Title: Mus musculus Commd6 (COMM domain-containing protein 6) [Q3V4B5]

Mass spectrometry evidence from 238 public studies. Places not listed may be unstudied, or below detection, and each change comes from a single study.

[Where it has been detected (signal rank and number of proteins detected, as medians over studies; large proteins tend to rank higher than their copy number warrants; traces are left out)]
neural progenitor cells; no. 750 of 6300 (1 study)
monocytic MDSCs; no. 500 of 1900 (1 study)
Hoxb8-derived macrophages; no. 1300 of 5100 (2 studies, 1200 to 1500)
Th2 cells; no. 1700 of 7200 (1 study)
IMG microglial cells; no. 1800 of 7700 (2 studies, 1700 to 2000)
peritoneal macrophages; no. 1800 of 6800 (1 study)
renal proximal tubule cells; no. 1000 of 2000 (1 study)
bone marrow-derived macrophages (Mus musculus with Mycobacterium avium); no. 1200 of 2100 (1 study)
hematopoietic progenitor cells; no. 2100 of 6600 (1 study)
mast cells; no. 2100 of 6600 (1 study)
liver-recruited macrophages; no. 1800 of 4600 (1 study)
intestine; no. 2400 of 7800 (2 studies, 1500 to 3200)
astrocytes; no. 2300 of 6800 (2 studies, 2100 to 2500)
immortalized bone marrow-derived macrophages; no. 1600 of 3200 (2 studies, 1600 to 1700)
macrophages; no. 2100 of 5500 (2 studies, 2100 to 2200)
pluripotent stem cells; no. 2400 of 7000 (1 study)
calvarial osteoblasts; no. 2200 of 4800 (1 study)
microglia; no. 2500 of 6100 (8 studies, middle half 1900 to 3200)
gonadal white adipocytes; no. 2900 of 7600 (1 study)
B16-F10 cells; no. 2900 of 7400 (1 study)
skin fibroblasts; no. 2500 of 5400 (1 study)
spleen; no. 3100 of 8200 (6 studies, 2800 to 5700)
embryonic cerebral cortex; no. 2700 of 6200 (2 studies, 1800 to 3600)
embryonic fibroblasts; no. 3000 of 6900 (10 studies, middle half 2500 to 3400)
bone marrow-derived macrophages; no. 2500 of 5100 (11 studies, middle half 2200 to 3500)
3T3-L1 adipocytes; no. 2000 of 3000 (1 study)
stomach; no. 3200 of 8000 (2 studies, 3000 to 3500)
alveolar macrophages; no. 2300 of 4000 (1 study)
lens; no. 2000 of 3100 (2 studies, 1900 to 2100)
activated splenocytes; no. 2600 of 5000 (1 study)
C2C12 cells; no. 2900 of 6100 (2 studies, 940 to 4900)
hippocampal neurons; no. 3300 of 8000 (1 study)
glomerulus; no. 3300 of 7400 (2 studies, 1400 to 5100)
primary myoblasts; no. 3000 of 6000 (1 study)
kidney; no. 3200 of 6700 (10 studies, middle half 2900 to 3900)
lung; no. 3500 of 8200 (4 studies, 3400 to 3700)
RAW264.7 cells; no. 2800 of 5100 (2 studies, 2500 to 3200)
dentate gyrus; no. 2800 of 4700 (1 study)
preosteoclasts; no. 3000 of 5600 (1 study)
spinal cord stem cell cultures; no. 3500 of 7700 (1 study)
skeletal muscle; no. 3500 of 7500 (2 studies, 2500 to 4500)
Hepa 1-6 cells; no. 3200 of 6100 (2 studies, 3100 to 3300)
NIH-3T3 cells; no. 3400 of 6800 (3 studies, 3400 to 4400)
neocortex; no. 3000 of 5100 (1 study)
epididymal white adipose tissue; no. 3300 of 6200 (3 studies, 2700 to 3600)
cardiac outflow tract; no. 3300 of 6200 (1 study)
small intestine; no. 3500 of 6900 (1 study)
BV-2 cells; no. 3300 of 6200 (3 studies, 2000 to 3900)
liver; no. 3200 of 5800 (40 studies, middle half 3000 to 3800)
B16 cells; no. 3100 of 5600 (1 study)
lung tumor; no. 3100 of 5500 (1 study)
embryonic stem cells; no. 3200 of 5900 (12 studies, middle half 2500 to 3900)
pancreatic islets; no. 3600 of 7200 (2 studies)
fibroblasts; no. 3400 of 6400 (2 studies)
hepatocytes; no. 3700 of 7600 (3 studies, 2200 to 5100)
AML12 cells; no. 3200 of 5600 (2 studies, 1300 to 5200)
splenic red pulp macrophages; no. 3400 of 6400 (1 study)
liver sinusoidal endothelial cells; no. 3500 of 6500 (1 study)
intestinal crypts; no. 2800 of 4100 (1 study)
heart; no. 3100 of 4800 (7 studies, 1800 to 3700)
retinal progenitor cells; no. 3100 of 4700 (1 study)
ML-1 cells; no. 3700 of 7000 (1 study)
hypothalamus; no. 3800 of 7100 (3 studies, 3300 to 4400)
brain; no. 3800 of 7200 (14 studies, middle half 3300 to 4700)
CD8+ T cells; no. 3700 of 6800 (8 studies, middle half 2900 to 4200)
cerebral cortex; no. 3800 of 6900 (6 studies, 3100 to 4900)
LLC cells; no. 3400 of 5500 (1 study)
preCFU-E bone marrow progenitors; no. 3100 of 4400 (1 study)
E0771 cells; no. 3600 of 6000 (1 study)
blood progenitor cells; no. 4300 of 8300 (1 study)
sciatic nerve; no. 3900 of 7000 (3 studies, 2200 to 4900)
AML cells; no. 3500 of 5600 (1 study)
left ventricle; no. 3300 of 4900 (1 study)
iKras PDAC cells; no. 3400 of 5100 (1 study)
B cells; no. 4100 of 7500 (1 study)
pancreatic cancer cells; no. 4000 of 7100 (1 study)
brown adipose tissue; no. 3700 of 6000 (3 studies, 3300 to 4100)
brain endothelial cells; no. 3800 of 6400 (2 studies, 3000 to 4600)
colon epithelial cells; no. 4100 of 7300 (2 studies, 3400 to 4800)
hippocampus; no. 3600 of 5500 (7 studies, 3000 to 4700)
CD4+ T cells; no. 4100 of 7100 (6 studies, 2900 to 5200)
T cells; no. 3900 of 6500 (2 studies, 3900 to 4000)
pancreas; no. 4300 of 7400 (2 studies, 3300 to 5200)
colon; no. 4800 of 9400 (2 studies, 3700 to 6000)
cortical neurons; no. 4200 of 7300 (2 studies, 3800 to 4700)
small cell lung cancer cells; no. 3800 of 5700 (1 study)
intestinal epithelial cells; no. 4300 of 7300 (1 study)
spinal cord macrophages; no. 4700 of 8400 (1 study)
colon epithelium (Mus musculus with Citrobacter rodentium); no. 4200 of 6300 (1 study)
subcutaneous white adipose tissue; no. 4100 of 6100 (3 studies, 2900 to 4300)
γδT17 cells; no. 4100 of 6100 (1 study)
head; no. 4000 of 5800 (1 study)
thalamus; no. 5000 of 8800 (1 study)
spermatogonia; no. 4600 of 7300 (1 study)
MutuDC cells; no. 4300 of 6400 (1 study)
lung fibroblasts; no. 4600 of 7100 (1 study)
cytotoxic T cells; no. 4500 of 6700 (2 studies, 4400 to 4700)
spermatocytes; no. 4700 of 7000 (1 study)
retina; no. 4900 of 7700 (1 study)
bone marrow inflammatory monocytes; no. 4600 of 6700 (1 study)
kidney tubules; no. 4600 of 6600 (1 study)
striatum; no. 4800 of 7200 (2 studies, 4000 to 5700)
lymph node T cells; no. 4800 of 7000 (1 study)
posterior presomitic mesoderm; no. 5100 of 7800 (1 study)
cultured microglia; no. 4900 of 7000 (1 study)
embryo head; no. 5100 of 7400 (1 study)
hepatoma cells; no. 5600 of 8600 (1 study)
ovary; no. 5500 of 7900 (1 study)
anterior presomitic mesoderm; no. 5400 of 7800 (1 study)
glomeruli; no. 6100 of 9700 (1 study)

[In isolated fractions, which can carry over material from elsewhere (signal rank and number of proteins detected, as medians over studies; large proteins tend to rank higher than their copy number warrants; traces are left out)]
bone marrow, cytoplasm; no. 2200 of 8000 (1 study)

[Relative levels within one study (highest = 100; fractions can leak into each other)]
fractions of neural stem cells: cytosol 100, whole 63, nucleus 23

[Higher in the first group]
activated vs naive [primary B cells from mouse lymph nodes]: 2.6× (n=3)
anti-IgM (40 h) vs naive [B cells purified from lymph nodes of adult C57BL/6 mice]: 2.1× (n=3)
anti-IgM + anti-CD40 (40 h) vs naive [B cells purified from lymph nodes of adult C57BL/6 mice]: 2.7× (n=3)
anti-IgM + anti-CD40 + IL-4 (40 h) vs naive [B cells purified from lymph nodes of adult C57BL/6 mice]: 2.5× (n=3)
anti-IgM + IL-4 (40 h) vs naive [B cells purified from lymph nodes of adult C57BL/6 mice]: 1.8× (n=3)
medium from Atg7 knockout adipocytes vs medium from wild type adipocytes, both on high-fat diet [medium conditioned for 24 h by gonadal white adipose tissue adipocytes from high-fat-diet-fed mice]: 1.6× (n=4)
valinomycin vs vehicle [mouse NIH-3T3 fibroblasts]: quantified only in Valinomycin (n=3)
beta-cell Vps41 knockout vs floxed control [pancreatic islets of female mice]: 1.6× (n=3)

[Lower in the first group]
LPS and IL-4 (24 h) vs naive [CD19+ B cells sorted from lymph nodes of adult C57BL/6 mice]: 2× (n=3)
APP NL-G-F knock-in vs wild type, 6 months old [CD11b-positive microglia isolated from cerebrum of mice]: 1.6× (n=3)
APP NL-G-F knock-in vs wild type, 12 months old [CD11b-positive microglia isolated from cerebrum of mice]: 2.1× (n=3)
postnatal day 5 vs day 2 [oocytes isolated from mouse ovaries]: 2× (n=6)
24 h 2D culture of primary hepatocytes vs whole liver [primary hepatocytes isolated from liver of adult male C57BL/6NTac mice and 2D-cultured vs liver of adult male C57BL/6NTac mice]: 2.7× (n=8)
high-fat diet vs control diet [subcutaneous white adipose tissue of adult male C57BL/6 mice]: 1.6× (n=6)

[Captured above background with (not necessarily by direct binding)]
wild-type bait pull-down vs control pull-down [affinity pull-downs from cultured mouse cells]: 2.2× (n=3)

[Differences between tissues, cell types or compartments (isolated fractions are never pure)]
kidney vs liver, ZT4 [Mus musculus nuclear extract]: 4.3× higher (n=3)
nucleus vs cytosol [mouse neural stem cells]: 4.4× lower (n=4)